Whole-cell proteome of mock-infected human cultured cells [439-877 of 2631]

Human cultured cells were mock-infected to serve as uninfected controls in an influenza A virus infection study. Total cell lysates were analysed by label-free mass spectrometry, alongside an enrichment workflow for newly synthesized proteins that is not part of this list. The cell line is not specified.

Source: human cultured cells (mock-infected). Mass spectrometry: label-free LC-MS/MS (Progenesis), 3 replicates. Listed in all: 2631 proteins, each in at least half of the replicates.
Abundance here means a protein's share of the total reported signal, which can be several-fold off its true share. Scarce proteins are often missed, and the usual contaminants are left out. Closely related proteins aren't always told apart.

RPS10, Small ribosomal subunit protein eS10 — 360 ppm
LTA4H, Leukotriene A-4 hydrolase — 360 ppm
TBRG4, FAST kinase domain-containing protein 4 — 360 ppm
SNRPA1, U2 small nuclear ribonucleoprotein A' — 360 ppm
XRN2, 5'-3' exoribonuclease 2 — 360 ppm
HK1, Hexokinase-1 — 360 ppm
USP7, Ubiquitin carboxyl-terminal hydrolase 7 — 360 ppm
SUB1, Activated RNA polymerase II transcriptional coactivator p15 — 360 ppm
RPS2, Small ribosomal subunit protein uS5 — 360 ppm
RPLP1, Large ribosomal subunit protein P1 — 360 ppm
RPS3A, Small ribosomal subunit protein eS1 — 360 ppm
CLIC1, Chloride intracellular channel protein 1 — 360 ppm
PRPF8, Pre-mRNA-processing-splicing factor 8 — 350 ppm
NPC2, NPC intracellular cholesterol transporter 2 — 350 ppm
S100A4, Protein S100-A4 — 350 ppm
RPL23A, Large ribosomal subunit protein uL23 — 350 ppm
PSMA2, Proteasome subunit alpha type-2 — 350 ppm
COX5B, Cytochrome c oxidase subunit 5B, mitochondrial — 350 ppm
SNRPE, Small nuclear ribonucleoprotein E — 350 ppm
SEPTIN2, Septin-2 — 350 ppm
RTCB, RNA-splicing ligase RtcB homolog — 340 ppm
BCLAF1, Bcl-2-associated transcription factor 1 — 340 ppm
RPS19, Small ribosomal subunit protein eS19 — 340 ppm
RPL10A, Large ribosomal subunit protein uL1 — 340 ppm
NCBP1, Nuclear cap-binding protein subunit 1 — 340 ppm
RPS15A, Small ribosomal subunit protein uS8 — 340 ppm
LASP1, LIM and SH3 domain protein 1 — 340 ppm
NOLC1, Nucleolar and coiled-body phosphoprotein 1 — 340 ppm
SNU13, NHP2-like protein 1 — 340 ppm
UBE2I, SUMO-conjugating enzyme UBC9 — 340 ppm
TLN1, Talin-1 — 330 ppm
CYC1, Cytochrome c1, heme protein, mitochondrial — 330 ppm
HINT2, Adenosine 5'-monophosphoramidase HINT2 — 330 ppm
EIF2S1, Eukaryotic translation initiation factor 2 subunit 1 — 330 ppm
MTCH2, Mitochondrial carrier homolog 2 — 330 ppm
DLST, Dihydrolipoyllysine-residue succinyltransferase component of 2-oxoglutarate dehydrogenase complex, mitochondrial — 330 ppm
CYB5R3, NADH-cytochrome b5 reductase 3 — 330 ppm
PSMB3, Proteasome subunit beta type-3 — 330 ppm
TOMM22, Mitochondrial import receptor subunit TOM22 homolog — 330 ppm
NDUFAB1, Acyl carrier protein, mitochondrial — 330 ppm
TMED10, Transmembrane emp24 domain-containing protein 10 — 330 ppm
JMJD6, Bifunctional arginine demethylase and lysyl-hydroxylase JMJD6 — 330 ppm
RPL8, Large ribosomal subunit protein uL2 — 330 ppm
DDX3X, ATP-dependent RNA helicase DDX3X — 330 ppm
CA12, Carbonic anhydrase 12 — 320 ppm
RPL13, Large ribosomal subunit protein eL13 — 320 ppm
CAV1, Caveolin-1 — 320 ppm
HSD17B12, Very-long-chain 3-oxoacyl-CoA reductase — 320 ppm
COX4I1, Cytochrome c oxidase subunit 4 isoform 1, mitochondrial — 320 ppm
ACSL3, Fatty acid CoA ligase Acsl3 — 320 ppm
RUVBL2, RuvB-like 2 — 320 ppm
RPL18A, Large ribosomal subunit protein eL20 — 320 ppm
PRPF4, U4/U6 small nuclear ribonucleoprotein Prp4 — 320 ppm
SFXN1, Sideroflexin-1 — 310 ppm
EIF6, Eukaryotic translation initiation factor 6 — 310 ppm
MAGOHB, Protein mago nashi homolog 2 — 310 ppm
ANPEP, Aminopeptidase N — 310 ppm
ALDH3A2, Aldehyde dehydrogenase family 3 member A2 — 310 ppm
RPL22, Large ribosomal subunit protein eL22 — 310 ppm
EWSR1, RNA-binding protein EWS — 310 ppm
AHSA1, Activator of 90 kDa heat shock protein ATPase homolog 1 — 310 ppm
SUCLG1, Succinate--CoA ligase [ADP/GDP-forming] subunit alpha, mitochondrial — 310 ppm
PSMC5, 26S proteasome regulatory subunit 8 — 310 ppm
GNB1, Guanine nucleotide-binding protein G(I)/G(S)/G(T) subunit beta-1 — 310 ppm
TMSB10, Thymosin beta-10 — 310 ppm
TCOF1, Treacle protein — 300 ppm
PGRMC1, Membrane-associated progesterone receptor component 1 — 300 ppm
AP2B1, AP-2 complex subunit beta — 300 ppm
PSMB6, Proteasome subunit beta type-6 — 300 ppm
PPA1, Inorganic pyrophosphatase — 300 ppm
AGPS, Alkyldihydroxyacetonephosphate synthase, peroxisomal — 300 ppm
ACAA2, 3-ketoacyl-CoA thiolase, mitochondrial — 300 ppm
BOP1, Ribosome biogenesis protein BOP1 — 300 ppm
PSMD7, 26S proteasome non-ATPase regulatory subunit 7 — 300 ppm
ANP32A, Acidic leucine-rich nuclear phosphoprotein 32 family member A — 300 ppm
CNPY2, Protein canopy homolog 2 — 300 ppm
FH, Fumarate hydratase, mitochondrial — 300 ppm
NOMO2, BOS complex subunit NOMO2 — 300 ppm
CTNND1, Catenin delta-1 — 290 ppm
MYO1B, Unconventional myosin-Ib — 290 ppm
RPL27A, Large ribosomal subunit protein uL15 — 290 ppm
TMX1, Thioredoxin-related transmembrane protein 1 — 290 ppm
GDI2, Rab GDP dissociation inhibitor beta — 290 ppm
GSTK1, Glutathione S-transferase kappa 1 — 290 ppm
ANP32E, Acidic leucine-rich nuclear phosphoprotein 32 family member E — 290 ppm
EEF1A2, Elongation factor 1-alpha 2 — 290 ppm
HSDL2, Hydroxysteroid dehydrogenase-like protein 2 — 290 ppm
RBM8A, RNA-binding protein 8A — 290 ppm
ARF1, ADP-ribosylation factor 1 — 290 ppm
RPS18, Small ribosomal subunit protein uS13 — 290 ppm
CAPZB, F-actin-capping protein subunit beta — 290 ppm
RPS15, Small ribosomal subunit protein uS19 — 290 ppm
SRSF9, Serine/arginine-rich splicing factor 9 — 290 ppm
PSMC2, 26S proteasome regulatory subunit 7 — 290 ppm
SRSF6/SRSF4, Serine/arginine-rich splicing factor 6 — 290 ppm
SRSF3, Serine/arginine-rich splicing factor 3 — 290 ppm
RPL13A, Large ribosomal subunit protein uL13 — 280 ppm
ATP5F1C, ATP synthase F(1) complex subunit gamma, mitochondrial — 280 ppm
HSPA6, Heat shock 70 kDa protein 6 — 280 ppm
NUP155, Nuclear pore complex protein Nup155 — 280 ppm
EMC1, ER membrane protein complex subunit 1 — 280 ppm
TMED7, Transmembrane emp24 domain-containing protein 7 — 280 ppm
PSMD13, 26S proteasome non-ATPase regulatory subunit 13 — 280 ppm
RPS16, Small ribosomal subunit protein uS9 — 280 ppm
PSMB5, Proteasome subunit beta type-5 — 280 ppm
EIF3B, Eukaryotic translation initiation factor 3 subunit B — 280 ppm
MAPRE1, Microtubule-associated protein RP/EB family member 1 — 280 ppm
MT-CO2, Cytochrome c oxidase subunit 2 — 280 ppm
RCN2, Reticulocalbin-2 — 270 ppm
CHCHD3, MICOS complex subunit MIC19 — 270 ppm
DAZAP1, DAZ-associated protein 1 — 270 ppm
CPSF6, Cleavage and polyadenylation specificity factor subunit 6 — 270 ppm
EPHA2, Ephrin type-A receptor 2 — 270 ppm
IGF2R, Cation-independent mannose-6-phosphate receptor — 270 ppm
SUCLG2, Succinate--CoA ligase [GDP-forming] subunit beta, mitochondrial — 270 ppm
ALDH7A1, Alpha-aminoadipic semialdehyde dehydrogenase — 270 ppm
DCBLD2, Discoidin, CUB and LCCL domain-containing protein 2 — 270 ppm
BRIX1, Ribosome biogenesis protein BRX1 homolog — 270 ppm
XPO1, Exportin-1 — 270 ppm
NACA, Nascent polypeptide-associated complex subunit alpha, muscle-specific form — 270 ppm
PPA2, Inorganic pyrophosphatase 2, mitochondrial — 270 ppm
ACIN1, Apoptotic chromatin condensation inducer in the nucleus — 270 ppm
CSNK2A1, Casein kinase II subunit alpha — 260 ppm
PRP4K, Serine/threonine-protein kinase PRP4 homolog — 260 ppm
SOD1, Superoxide dismutase [Cu-Zn] — 260 ppm
SURF4, Surfeit locus protein 4 — 260 ppm
RCC2, Protein RCC2 — 260 ppm
PSMA3, Proteasome subunit alpha type-3 — 260 ppm
PSMC4, 26S proteasome regulatory subunit 6B — 260 ppm
ACO2, Aconitate hydratase, mitochondrial — 260 ppm
ATP2B1/ATP2B2, Plasma membrane calcium-transporting ATPase 1 — 260 ppm
RARS1, Arginine--tRNA ligase, cytoplasmic — 260 ppm
RPL7, Large ribosomal subunit protein uL30 — 260 ppm
GTF2I, General transcription factor II-I — 260 ppm
COPA, Coatomer subunit alpha — 260 ppm
NUP153, Nuclear pore complex protein Nup153 — 260 ppm
ITGAV, Integrin alpha-V — 260 ppm
ARF6/TRIM23, ADP-ribosylation factor 6 — 260 ppm
MLEC, Malectin — 260 ppm
RPS20, Small ribosomal subunit protein uS10 — 250 ppm
IDH3B, Isocitrate dehydrogenase [NAD] subunit beta, mitochondrial — 250 ppm
FAF2, FAS-associated factor 2 — 250 ppm
TGM2, Protein-glutamine gamma-glutamyltransferase 2 — 250 ppm
LMAN2, Vesicular integral-membrane protein VIP36 — 250 ppm
KARS1, Lysine--tRNA ligase — 250 ppm
HEATR1, HEAT repeat-containing protein 1 — 250 ppm
IGF2BP1, Insulin-like growth factor 2 mRNA-binding protein 1 — 250 ppm
NPLOC4, Nuclear protein localization protein 4 homolog — 250 ppm
PELP1, Proline-, glutamic acid- and leucine-rich protein 1 — 250 ppm
PPP2R1A, Serine/threonine-protein phosphatase 2A 65 kDa regulatory subunit A alpha isoform — 250 ppm
CTNNA1, Catenin alpha-1 — 250 ppm
YWHAB, 14-3-3 protein beta/alpha — 250 ppm
ANXA4, Annexin A4 — 250 ppm
WDR43, WD repeat-containing protein 43 — 250 ppm
LMAN1, Protein ERGIC-53 — 250 ppm
DDX6, Probable ATP-dependent RNA helicase DDX6 — 250 ppm
NSFL1C, NSFL1 cofactor p47 — 250 ppm
SEPTIN9, Septin-9 — 250 ppm
SNRPD1, Small nuclear ribonucleoprotein Sm D1 — 250 ppm
BSG, Basigin — 250 ppm
RPL32, Large ribosomal subunit protein eL32 — 240 ppm
DARS1, Aspartate--tRNA ligase, cytoplasmic — 240 ppm
HEXB, Beta-hexosaminidase subunit beta — 240 ppm
SSR4, Translocon-associated protein subunit delta — 240 ppm
RPS26, Small ribosomal subunit protein eS26 — 240 ppm
LAMP1, Lysosome-associated membrane glycoprotein 1 — 240 ppm
PITRM1, Presequence protease, mitochondrial — 240 ppm
MTREX, Exosome RNA helicase MTR4 — 240 ppm
GOLGB1, Golgin subfamily B member 1 — 240 ppm
CD9, CD9 antigen — 240 ppm
CBX5, Chromobox protein homolog 5 — 240 ppm
TPM4, Tropomyosin alpha-4 chain — 240 ppm
TIAL1, Nucleolysin TIAR — 240 ppm
NSUN2, RNA cytosine C(5)-methyltransferase NSUN2 — 240 ppm
ST13, Hsc70-interacting protein — 230 ppm
RPL21, Large ribosomal subunit protein eL21 — 230 ppm
U2AF1, Splicing factor U2AF 35 kDa subunit — 230 ppm
SARNP, SAP domain-containing ribonucleoprotein — 230 ppm
RPL19, Large ribosomal subunit protein eL19 — 230 ppm
HINT1, Adenosine 5'-monophosphoramidase HINT1 — 230 ppm
PLS3, Plastin-3 — 230 ppm
ACTR3, Actin-related protein 3 — 230 ppm
UQCRB, Cytochrome b-c1 complex subunit 7 — 230 ppm
DDX39A, ATP-dependent RNA helicase DDX39A — 230 ppm
USP5, Ubiquitin carboxyl-terminal hydrolase 5 — 230 ppm
SLC25A13, Electrogenic aspartate/glutamate antiporter SLC25A13, mitochondrial — 230 ppm
NOP58, Nucleolar protein 58 — 230 ppm
PTRH2, Peptidyl-tRNA hydrolase 2, mitochondrial — 230 ppm
CRIP1, Cysteine-rich protein 1 — 230 ppm
LUC7L3, Luc7-like protein 3 — 230 ppm
GLRX3, Glutaredoxin-3 — 230 ppm
MYDGF, Myeloid-derived growth factor — 230 ppm
KPNA2, Importin subunit alpha-1 — 230 ppm
TM9SF3, Transmembrane 9 superfamily member 3 — 230 ppm
RPS14, Small ribosomal subunit protein uS11 — 230 ppm
RANBP2/RGPD3, E3 SUMO-protein ligase RanBP2 — 230 ppm
DLAT, Dihydrolipoyllysine-residue acetyltransferase component of pyruvate dehydrogenase complex, mitochondrial — 230 ppm
LONP2, Lon protease homolog 2, peroxisomal — 230 ppm
TACO1, Translational activator of cytochrome c oxidase 1 — 230 ppm
PSMC6, 26S proteasome regulatory subunit 10B — 230 ppm
NPEPPS, Puromycin-sensitive aminopeptidase — 220 ppm
NDUFS3, NADH dehydrogenase [ubiquinone] iron-sulfur protein 3, mitochondrial — 220 ppm
NDUFA8, NADH dehydrogenase [ubiquinone] 1 alpha subcomplex subunit 8 — 220 ppm
RPS13, Small ribosomal subunit protein uS15 — 220 ppm
GNB2, Guanine nucleotide-binding protein G(I)/G(S)/G(T) subunit beta-2 — 220 ppm
AK3, GTP:AMP phosphotransferase AK3, mitochondrial — 220 ppm
RPL18, Large ribosomal subunit protein eL18 — 220 ppm
RALY, RNA-binding protein Raly — 220 ppm
ZMPSTE24, CAAX prenyl protease 1 homolog — 220 ppm
COMT, Catechol O-methyltransferase — 220 ppm
SRRT, Serrate RNA effector molecule homolog — 220 ppm
ATP5PF, ATP synthase peripheral stalk subunit F6, mitochondrial — 220 ppm
NIPSNAP1, Protein NipSnap homolog 1 — 220 ppm
GNG12, Guanine nucleotide-binding protein G(I)/G(S)/G(O) subunit gamma-12 — 220 ppm
FUBP3, Far upstream element-binding protein 3 — 220 ppm
TRMT1L, tRNA (guanine(27)-N(2))-dimethyltransferase — 220 ppm
HUWE1, E3 ubiquitin-protein ligase HUWE1 — 220 ppm
RBM25, RNA-binding protein 25 — 220 ppm
CAPRIN1, Caprin-1 — 220 ppm
TIMM13, Mitochondrial import inner membrane translocase subunit Tim13 — 220 ppm
VAPA, Vesicle-associated membrane protein-associated protein A — 220 ppm
PSMC1, 26S proteasome regulatory subunit 4 — 220 ppm
CAP1, Adenylyl cyclase-associated protein 1 — 220 ppm
PFAS, Phosphoribosylformylglycinamidine synthase — 220 ppm
UQCRH, Cytochrome b-c1 complex subunit 6, mitochondrial — 210 ppm
NCEH1, Neutral cholesterol ester hydrolase 1 — 210 ppm
DARS2, Aspartate--tRNA ligase, mitochondrial — 210 ppm
PCYOX1, Prenylcysteine oxidase 1 — 210 ppm
RAB14, Ras-related protein Rab-14 — 210 ppm
RPS5, Small ribosomal subunit protein uS7 — 210 ppm
COTL1, Coactosin-like protein — 210 ppm
SAFB, Scaffold attachment factor B1 — 210 ppm
RPS17, Small ribosomal subunit protein eS17 — 210 ppm
RANGAP1, Ran GTPase-activating protein 1 — 210 ppm
HMOX1, Heme oxygenase 1 — 210 ppm
TJP1, Tight junction protein 1 — 210 ppm
LETM1, Mitochondrial proton/calcium exchanger protein — 210 ppm
CTBP2, C-terminal-binding protein 2 — 210 ppm
TUBB3, Tubulin beta-3 chain — 210 ppm
SAR1A, Small COPII coat GTPase SAR1A — 210 ppm
ACTR1A/ACTR1B, Alpha-centractin — 210 ppm
RTRAF, RNA transcription, translation and transport factor protein — 210 ppm
PLIN3, Perilipin-3 — 210 ppm
CAPZA1, F-actin-capping protein subunit alpha-1 — 210 ppm
RPL38, Large ribosomal subunit protein eL38 — 200 ppm
PABPN1, Polyadenylate-binding protein 2 — 200 ppm
MAVS, Mitochondrial antiviral-signaling protein — 200 ppm
SERBP1, SERPINE1 mRNA-binding protein 1 — 200 ppm
ATIC, Bifunctional purine biosynthesis protein ATIC — 200 ppm
SRSF10, Serine/arginine-rich splicing factor 10 — 200 ppm
CAST, Calpastatin — 200 ppm
NPM3, Nucleoplasmin-3 — 200 ppm
CSE1L, Exportin-2 — 200 ppm
COX7A2, Cytochrome c oxidase subunit 7A2, mitochondrial — 200 ppm
HNRNPH2, Heterogeneous nuclear ribonucleoprotein H2 — 200 ppm
MARS1, Methionine--tRNA ligase, cytoplasmic — 200 ppm
COPB2, Coatomer subunit beta' — 200 ppm
TSFM, Elongation factor Ts, mitochondrial — 200 ppm
ABCC1, Multidrug resistance-associated protein 1 — 200 ppm
NSDHL, Sterol-4-alpha-carboxylate 3-dehydrogenase, decarboxylating — 200 ppm
CNTN1, Contactin-1 — 200 ppm
DUT, Deoxyuridine 5'-triphosphate nucleotidohydrolase, mitochondrial — 200 ppm
JUP, Junction plakoglobin — 200 ppm
HEXIM1, Protein HEXIM1 — 200 ppm
SKP1, S-phase kinase-associated protein 1 — 190 ppm
GRSF1, G-rich sequence factor 1 — 190 ppm
TRMT10C, tRNA methyltransferase 10 homolog C — 190 ppm
RPS25, Small ribosomal subunit protein eS25 — 190 ppm
NUP93, Nuclear pore complex protein Nup93 — 190 ppm
EIF4G1/EIF4G3, Eukaryotic translation initiation factor 4 gamma 1 — 190 ppm
NDUFA5, NADH dehydrogenase [ubiquinone] 1 alpha subcomplex subunit 5 — 190 ppm
GSTO1, Glutathione S-transferase omega-1 — 190 ppm
FKBP2, Peptidyl-prolyl cis-trans isomerase FKBP2 — 190 ppm
RBMX, RNA-binding motif protein, X chromosome — 190 ppm
HMGB3, High mobility group protein B3 — 190 ppm
EBP, 3-beta-hydroxysteroid-Delta(8),Delta(7)-isomerase — 190 ppm
CTTN, Src substrate cortactin — 190 ppm
CLPTM1, Putative lipid scramblase CLPTM1 — 190 ppm
RAB10, Ras-related protein Rab-10 — 190 ppm
EIF3I, Eukaryotic translation initiation factor 3 subunit I — 190 ppm
PSMD3, 26S proteasome non-ATPase regulatory subunit 3 — 190 ppm
CSTF1, Cleavage stimulation factor subunit 1 — 190 ppm
SDHB, Succinate dehydrogenase [ubiquinone] iron-sulfur subunit, mitochondrial — 190 ppm
CD109, CD109 antigen — 190 ppm
EHD1, EH domain-containing protein 1 — 190 ppm
PPP1CB, Serine/threonine-protein phosphatase PP1-beta catalytic subunit — 190 ppm
MARCKS, Myristoylated alanine-rich C-kinase substrate — 180 ppm
RPS6, Small ribosomal subunit protein eS6 — 180 ppm
RPL31, Large ribosomal subunit protein eL31 — 180 ppm
SRP14, Signal recognition particle 14 kDa protein — 180 ppm
PPP2CB, Serine/threonine-protein phosphatase 2A catalytic subunit beta isoform — 180 ppm
NME1, Nucleoside diphosphate kinase A — 180 ppm
TPM1, Tropomyosin alpha-1 chain — 180 ppm
MTDH, Protein LYRIC — 180 ppm
PPM1G, Protein phosphatase 1G — 180 ppm
NAMPT, Nicotinamide phosphoribosyltransferase — 180 ppm
RPL17, Large ribosomal subunit protein uL22 — 180 ppm
PSME2, Proteasome activator complex subunit 2 — 180 ppm
ALDH1B1, Aldehyde dehydrogenase X, mitochondrial — 180 ppm
AP2A2, AP-2 complex subunit alpha-2 — 180 ppm
STRAP, Serine-threonine kinase receptor-associated protein — 180 ppm
ZNF207, BUB3-interacting and GLEBS motif-containing protein ZNF207 — 180 ppm
PDHB, Pyruvate dehydrogenase E1 component subunit beta, mitochondrial — 180 ppm
NAPA, Alpha-soluble NSF attachment protein — 180 ppm
ITGB5, Integrin beta-5 — 180 ppm
POLDIP2, Polymerase delta-interacting protein 2 — 180 ppm
PDCD6IP, Programmed cell death 6-interacting protein — 180 ppm
CSTB, Cystatin-B — 180 ppm
ATP5PB, ATP synthase peripheral stalk subunit b, mitochondrial — 180 ppm
SLC25A10, Mitochondrial dicarboxylate carrier — 180 ppm
PDHA1, Pyruvate dehydrogenase E1 component subunit alpha, somatic form, mitochondrial — 180 ppm
NARS1, Asparagine--tRNA ligase, cytoplasmic — 180 ppm
HDAC2, Histone deacetylase 2 — 180 ppm
GNS, N-acetylglucosamine-6-sulfatase — 180 ppm
PTGES, Prostaglandin E synthase — 180 ppm
VPS35, Vacuolar protein sorting-associated protein 35 — 180 ppm
GLG1, Golgi apparatus protein 1 — 170 ppm
FDXR, NADPH:adrenodoxin oxidoreductase, mitochondrial — 170 ppm
EIF1, Eukaryotic translation initiation factor 1 — 170 ppm
CSRP1, Cysteine and glycine-rich protein 1 — 170 ppm
TRA2A, Transformer-2 protein homolog alpha — 170 ppm
CUL4B, Cullin-4B — 170 ppm
TECR, Very-long-chain enoyl-CoA reductase — 170 ppm
RPA3, Replication protein A 14 kDa subunit — 170 ppm
RPL11, Large ribosomal subunit protein uL5 — 170 ppm
ARPC1B, Actin-related protein 2/3 complex subunit 1B — 170 ppm
SRP9, Signal recognition particle 9 kDa protein — 170 ppm
DEK, Protein DEK — 170 ppm
ME2, NAD-dependent malic enzyme, mitochondrial — 170 ppm
FKBP3, Peptidyl-prolyl cis-trans isomerase FKBP3 — 170 ppm
DECR1, 2,4-dienoyl-CoA reductase [(3E)-enoyl-CoA-producing], mitochondrial — 170 ppm
MESD, LRP chaperone MESD — 170 ppm
CTNNB1, Catenin beta-1 — 170 ppm
AKAP12, A-kinase anchor protein 12 — 170 ppm
GRHPR, Glyoxylate reductase/hydroxypyruvate reductase — 170 ppm
PSMB4, Proteasome subunit beta type-4 — 170 ppm
ATP6V1A, V-type proton ATPase catalytic subunit A — 170 ppm
TPM3, Tropomyosin alpha-3 chain — 170 ppm
PTGR1, Prostaglandin reductase 1 — 170 ppm
SNRPA, U1 small nuclear ribonucleoprotein A — 170 ppm
FAM136A, Protein FAM136A — 170 ppm
PSPC1, Paraspeckle component 1 — 170 ppm
UGGT1, UDP-glucose:glycoprotein glucosyltransferase 1 — 170 ppm
EIF3F, Eukaryotic translation initiation factor 3 subunit F — 170 ppm
TPT1, Translationally-controlled tumor protein — 170 ppm
PTGES2, Prostaglandin E synthase 2 — 170 ppm
SCP2, Sterol carrier protein 2 — 170 ppm
RPL36, Large ribosomal subunit protein eL36 — 170 ppm
RPS11, Small ribosomal subunit protein uS17 — 160 ppm
NDUFV1, NADH dehydrogenase [ubiquinone] flavoprotein 1, mitochondrial — 160 ppm
CD59, CD59 glycoprotein — 160 ppm
RAB2A, Ras-related protein Rab-2A — 160 ppm
TIMM9, Mitochondrial import inner membrane translocase subunit Tim9 — 160 ppm
PSME1, Proteasome activator complex subunit 1 — 160 ppm
DNAJB1, DnaJ homolog subfamily B member 1 — 160 ppm
PSAT1, Phosphoserine aminotransferase — 160 ppm
BLVRB, Flavin reductase (NADPH) — 160 ppm
HTATIP2, Protein HTATIP2 — 160 ppm
MTHFD1, C-1-tetrahydrofolate synthase, cytoplasmic — 160 ppm
FABP5, Fatty acid-binding protein 5 — 160 ppm
PNPT1, Polyribonucleotide nucleotidyltransferase 1, mitochondrial — 160 ppm
EIF3CL, Eukaryotic translation initiation factor 3 subunit C-like protein — 160 ppm
NIT2, Omega-amidase NIT2 — 160 ppm
RTN3, Reticulon-3 — 160 ppm
RHOG, Rho-related GTP-binding protein RhoG — 160 ppm
CHCHD2, Coiled-coil-helix-coiled-coil-helix domain-containing protein 2 — 160 ppm
IPO7, Importin-7 — 160 ppm
PSMD12, 26S proteasome non-ATPase regulatory subunit 12 — 160 ppm
DNAJB11, DnaJ homolog subfamily B member 11 — 160 ppm
SLC2A1, Solute carrier family 2, facilitated glucose transporter member 1 — 160 ppm
AGK, Acylglycerol kinase, mitochondrial — 160 ppm
CAPN2, Calpain-2 catalytic subunit — 160 ppm
NKRF, NF-kappa-B-repressing factor — 160 ppm
NUP205/GRM1, Nuclear pore complex protein Nup205 — 160 ppm
CHORDC1, Cysteine and histidine-rich domain-containing protein 1 — 160 ppm
NOL11, Nucleolar protein 11 — 160 ppm
RPS28, Small ribosomal subunit protein eS28 — 160 ppm
IPO5/RANBP6, Importin-5 — 160 ppm
HM13, Signal peptide peptidase — 160 ppm
GARS1, Glycine--tRNA ligase — 150 ppm
PYGB, Glycogen phosphorylase, brain form — 150 ppm
PGRMC2, Membrane-associated progesterone receptor component 2 — 150 ppm
DDX27, Probable ATP-dependent RNA helicase DDX27 — 150 ppm
SNRPC, U1 small nuclear ribonucleoprotein C — 150 ppm
GNL3, Guanine nucleotide-binding protein-like 3 — 150 ppm
ATP5MF, ATP synthase F(0) complex subunit f, mitochondrial — 150 ppm
FEN1, Flap endonuclease 1 — 150 ppm
WDR12, Ribosome biogenesis protein WDR12 — 150 ppm
PAICS, Bifunctional phosphoribosylaminoimidazole carboxylase/phosphoribosylaminoimidazole succinocarboxamide synthetase — 150 ppm
ATP6V0D1, V-type proton ATPase subunit d 1 — 150 ppm
NUP50, Nuclear pore complex protein Nup50 — 150 ppm
POLR2E, DNA-directed RNA polymerases I, II, and III subunit RPABC1 — 150 ppm
TUBA1C, Tubulin alpha-1C chain — 150 ppm
SCFD1, Sec1 family domain-containing protein 1 — 150 ppm
ATP1B1, Sodium/potassium-transporting ATPase subunit beta-1 — 150 ppm
ACOX1, Peroxisomal acyl-coenzyme A oxidase 1 — 150 ppm
QARS1, Glutamine--tRNA ligase — 150 ppm
GRPEL1, GrpE protein homolog 1, mitochondrial — 150 ppm
AP2A1, AP-2 complex subunit alpha-1 — 150 ppm
MCCC2, Methylcrotonoyl-CoA carboxylase beta chain, mitochondrial — 150 ppm
GCSH, Glycine cleavage system H protein, mitochondrial — 150 ppm
SEPTIN7, Septin-7 — 150 ppm
AIMP1, Aminoacyl tRNA synthase complex-interacting multifunctional protein 1 — 150 ppm
DDX23, Probable ATP-dependent RNA helicase DDX23 — 150 ppm
TXNDC17, Thioredoxin domain-containing protein 17 — 150 ppm
ETHE1, Persulfide dioxygenase ETHE1, mitochondrial — 150 ppm
SFN, 14-3-3 protein sigma — 150 ppm
PHF5A, PHD finger-like domain-containing protein 5A — 150 ppm
NUP214, Nuclear pore complex protein Nup214 — 140 ppm
PEBP1, Phosphatidylethanolamine-binding protein 1 — 140 ppm
ACOT9, Acyl-coenzyme A thioesterase 9, mitochondrial — 140 ppm
ACTR2, Actin-related protein 2 — 140 ppm
LARS1, Leucine--tRNA ligase, cytoplasmic — 140 ppm
NUDC, Nuclear migration protein nudC — 140 ppm
DNAJA3, DnaJ homolog subfamily A member 3, mitochondrial — 140 ppm
KIF5B, Kinesin-1 heavy chain — 140 ppm
RAB21, Ras-related protein Rab-21 — 140 ppm
CYB5A, Cytochrome b5 — 140 ppm
SMC1A, Structural maintenance of chromosomes protein 1A — 140 ppm
FN1, Fibronectin — 140 ppm
ACBD3, Golgi resident protein GCP60 — 140 ppm
SEC13, Protein SEC13 homolog — 140 ppm
SRSF11, Serine/arginine-rich splicing factor 11 — 140 ppm
NLN, Neurolysin, mitochondrial — 140 ppm
RPL10, Large ribosomal subunit protein uL16 — 140 ppm
RPS24, Small ribosomal subunit protein eS24 — 140 ppm
COPB1, Coatomer subunit beta — 140 ppm
LACTB2, Endoribonuclease LACTB2 — 140 ppm
SAP18, Histone deacetylase complex subunit SAP18 — 140 ppm
EIF3L, Eukaryotic translation initiation factor 3 subunit L — 140 ppm
RPL35, Large ribosomal subunit protein uL29 — 140 ppm
TPD52L2, Tumor protein D54 — 140 ppm
MBOAT7, Membrane-bound acylglycerophosphatidylinositol O-acyltransferase MBOAT7 — 140 ppm
SCAMP3, Secretory carrier-associated membrane protein 3 — 140 ppm
CPOX, Oxygen-dependent coproporphyrinogen-III oxidase, mitochondrial — 140 ppm
HCFC1, Host cell factor 1 — 140 ppm
PAFAH1B3, Platelet-activating factor acetylhydrolase IB subunit alpha1 — 130 ppm
RPA1, Replication protein A 70 kDa DNA-binding subunit — 130 ppm
ELOB, Elongin-B — 130 ppm